Title: BT_3895, Iron-sulfur cluster carrier protein in Bacteroides thetaiotaomicron

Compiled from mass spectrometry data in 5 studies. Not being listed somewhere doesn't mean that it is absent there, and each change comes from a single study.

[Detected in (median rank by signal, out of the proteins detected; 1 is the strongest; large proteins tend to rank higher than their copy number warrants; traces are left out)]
* cultured cells (Bacteroides thetaiotaomicron with Agathobacter rectalis); no. 500 of 2000 (1 study)
* cultured cells; no. 750 of 1900 (4 studies, 520 to 1000)

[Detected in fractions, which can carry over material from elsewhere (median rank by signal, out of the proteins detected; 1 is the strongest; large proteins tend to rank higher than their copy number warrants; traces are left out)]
* cultured cells, membranes; no. 690 of 3200 (1 study)